## Uncharacterized protein (PF3D7_0911800), Plasmodium falciparum

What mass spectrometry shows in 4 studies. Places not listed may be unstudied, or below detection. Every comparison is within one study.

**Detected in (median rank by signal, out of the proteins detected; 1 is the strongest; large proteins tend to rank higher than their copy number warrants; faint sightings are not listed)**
gametocytes [no. 930 of 4300 (1 study)]
cultured cells [no. 2000 of 3800 (2 studies, 1900 to 2100)]
stage V gametocytes [no. 1600 of 2300 (1 study)]
asexual blood stage (Plasmodium falciparum with Homo sapiens) [no. 3400 of 5900 (1 study)]